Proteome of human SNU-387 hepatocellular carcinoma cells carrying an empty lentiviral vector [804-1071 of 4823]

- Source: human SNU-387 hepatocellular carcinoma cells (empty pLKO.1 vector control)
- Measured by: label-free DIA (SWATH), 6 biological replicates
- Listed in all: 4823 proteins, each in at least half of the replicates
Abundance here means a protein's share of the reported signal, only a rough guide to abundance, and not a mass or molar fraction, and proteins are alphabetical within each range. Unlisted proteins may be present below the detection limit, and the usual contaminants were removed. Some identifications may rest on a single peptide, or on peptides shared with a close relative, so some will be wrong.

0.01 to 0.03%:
AARS1 [P49588]; AASS [Q9UDR5]; ABCB8 [Q9NUT2]; ABHD12 [Q8N2K0]; ABHD4 [Q8TB40]; ABLIM3 [O94929]; ACAA2 [P42765]; ACADM [P11310]; ACAT1 [P24752]; ACTR1A [P61163]; ACY1 [Q03154]; ADAR [P55265]; ADRM1 [Q16186]; AKR1A1 [P14550]; AKR1B10 [O60218]; ALDH2 [P05091]; ALDH7A1 [P49419]; ALPL [P05186]; ANPEP [P15144]; ANXA3 [P12429]; ANXA7 [P20073]; AP2B1/AP1B1 [P63010]; APOOL [Q6UXV4]; ARHGAP18 [Q8N392].
ARHGEF12 [Q9NZN5]; ARL8A/ARL8B [Q96BM9]; ARPC3 [O15145]; ATIC [P31939]; ATP1B1 [P05026]; ATP2B1 [P20020]; ATP2B4 [P23634]; ATP2C1 [P98194]; ATP5F1C [P36542]; ATP5MF [P56134]; ATP5MJ [P56378]; ATP6V1A [P38606]; BABAM1 [Q9NWV8]; BCAT1 [P54687]; BCCIP [Q9P287]; BUD31 [P41223]; C1QBP [Q07021]; CAP2/CAP1 [P40123]; CBR3/CBR1 [O75828]; CCNA2 [P20248]; CLNS1A [P54105]; CNP [P09543]; CNPY2 [Q9Y2B0]; COL1A1 [P02452].
COL6A2 [P12110]; COPG2 [Q9UBF2]; CPT1A [P50416]; CSE1L [P55060]; CSNK1D [P48730]; CSTB [P04080]; CUL2 [Q13617]; CYFIP1 [Q7L576]; DAPK3 [O43293]; DBN1 [Q16643]; DBNL [Q9UJU6]; DDX17 [Q92841]; DDX27 [Q96GQ7]; DDX39B [Q13838]; DDX54 [Q8TDD1]; DLD [P09622]; DNMBP [Q6XZF7]; DPH5 [Q9H2P9]; DPP7 [Q9UHL4]; DST [Q03001]; DVL2 [O14641]; DYNC1LI2 [O43237]; EFTUD2 [Q15029]; EIF3B [P55884].
EIF3J [O75822]; EIF3K [Q9UBQ5]; EIF5B [O60841]; ELOB [Q15370]; ELP3 [Q9H9T3]; EMD [P50402]; ENAH [Q8N8S7]; ENO2 [P09104]; ETF1 [P62495]; FAM3C [Q92520]; FERMT2 [Q96AC1]; FH [P07954]; G3BP1 [Q13283]; GAK [O14976]; GBE1 [Q04446]; GBF1 [Q92538]; GBP1 [P32455]; GCSH [P23434]; GMPPA [Q96IJ6]; GMPR2 [Q9P2T1]; GNAI3 [P08754]; GNB2 [P62879]; GNS [P15586]; GOLGA3 [Q08378].
GOT1 [P17174]; GPT2 [Q8TD30]; GSN [P06396]; GSR [P00390]; GSTO1 [P78417]; GUK1 [Q16774]; GYG1 [P46976]; HADH [Q16836]; HADHA [P40939]; HDGF [P51858]; HM13 [Q8TCT9]; HMGB3 [O15347]; HNRNPA0 [Q13151]; HNRNPAB [Q99729]; HNRNPF [P52597]; HPRT1 [P00492]; HTRA1 [Q92743]; IARS1 [P41252]; IGF2BP3/IGF2BP1/IGF2BP2 [O00425]; ILF2 [Q12905]; ILK [Q13418]; IPO9 [Q96P70]; ITGB3 [P05106]; KEAP1 [Q14145].
KHSRP [Q92945]; KIFBP [Q96EK5]; KRT7 [P08729]; KTN1 [Q86UP2]; LAMP1 [P11279]; LMAN1 [P49257]; LMO7 [Q8WWI1]; LONP1 [P36776]; LRPPRC [P42704]; MACROH2A1 [O75367]; MAP4 [P27816]; MARCHF5 [Q9NX47]; MCM6 [Q14566]; MOV10 [Q9HCE1]; MPRIP [Q6WCQ1]; MRPL15 [Q9P015]; MTCH1 [Q9NZJ7]; MTFP1 [Q9UDX5]; MYG1 [Q9HB07]; NAMPT [P43490]; NANS [Q9NR45]; NDUFA9 [Q16795]; NDUFS2 [O75306]; NEXN [Q0ZGT2].
NOC2L [Q9Y3T9]; NRDC [O43847]; NT5C2 [P49902]; NUDT4 [Q9NZJ9]; NUP153 [P49790]; P4HA2 [O15460]; PAF1 [Q8N7H5]; PAICS [P22234]; PARVA [Q9NVD7]; PC [P11498]; PCMT1 [P22061]; PCYT2 [Q99447]; PDCD6 [O75340]; PDCL3 [Q9H2J4]; PDHB [P11177]; PFKM/PFKL/PFKP [P08237]; PGM1 [P36871]; PITPNA [Q00169]; PITPNB [P48739]; PLAA [Q9Y263]; PLOD1 [Q02809]; PMPCA [Q10713]; POLR2G [P62487]; PPA1 [Q15181].
PPME1 [Q9Y570]; PPP1CB [P62140]; PPP2CB/PPP2CA [P62714]; PPP2R5E [Q16537]; PRDX4 [Q13162]; PREP [P48147]; PRMT1 [Q99873]; PRPF19 [Q9UMS4]; PRRC1 [Q96M27]; PSMA1 [P25786]; PSMA2 [P25787]; PSMB3 [P49720]; PSMB8 [P28062]; PSMC1 [P62191]; PSMC2 [P35998]; PSME1 [Q06323]; PSME2 [Q9UL46]; PTPN11 [Q06124]; PWP1 [Q13610]; PYCR1 [P32322]; PYGB [P11216]; QPCTL [Q9NXS2]; RAB32 [Q13637]; RAB5C [P51148].
RAC2/RAC3/RAC1 [P15153]; RALY [Q9UKM9]; RANGAP1 [P46060]; RBM4 [Q9BWF3]; RBM47 [A0AV96]; REEP3 [Q6NUK4]; RMDN3 [Q96TC7]; RPL10 [P27635]; RPL27 [P61353]; RPL7L1 [Q6DKI1]; RPL8 [P62917]; RPS12 [P25398]; RPS13 [P62277]; RPS17 [P08708]; RRAS/RRAS2 [P10301]; RRM1 [P23921]; RUVBL1 [Q9Y265]; SAR1A/SAR1B [Q9NR31]; SDCBP [O00560]; SDHB [P21912]; SEC13 [P55735]; SEC23A [Q15436]; SEC61A1 [P61619]; SEC61B [P60468].
SF3A1 [Q15459]; SF3B2 [Q13435]; SH3KBP1 [Q96B97]; SHMT2 [P34897]; SKIC2 [Q15477]; SLC25A13 [Q9UJS0]; SMS [P52788]; SNRPD2 [P62316]; SNRPGP15/SNRPG [A8MWD9]; SNU13 [P55769]; SNX2/SNX1 [O60749]; SPECC1 [Q5M775]; SRSF1 [Q07955]; SRSF7 [Q16629]; SSBP1 [Q04837]; SSR1 [P43307]; STAU1 [O95793]; STOM [P27105]; STOML2 [Q9UJZ1]; STX5 [Q13190]; SUCLG1 [P53597]; SYNJ2 [O15056]; SYPL1 [Q16563]; TARS1 [P26639].
TARS2 [Q9BW92]; TBCE [Q15813]; TECR [Q9NZ01]; TGFB1I1 [O43294]; TMED5 [Q9Y3A6]; TMED9 [Q9BVK6]; TMEM109 [Q9BVC6]; TMEM214 [Q6NUQ4]; TOP2A [P11388]; TUBGCP3 [Q96CW5]; U2AF1 [Q01081]; UACA [Q9BZF9]; UBA3 [Q8TBC4]; UBAC2 [Q8NBM4]; UBE2D3 [P61077]; UBE2N [P61088]; UBE2O [Q9C0C9]; UCHL5 [Q9Y5K5]; UGGT1 [Q9NYU2]; UGP2 [Q16851]; UGT1A10 [Q9HAW8]; USP5 [P45974]; VAMP2/VAMP3 [P63027]; VAMP3 [Q15836].
VPS11 [Q9H270]; VPS45 [Q9NRW7]; WASF2 [Q9Y6W5]; YES1/SRC [P07947].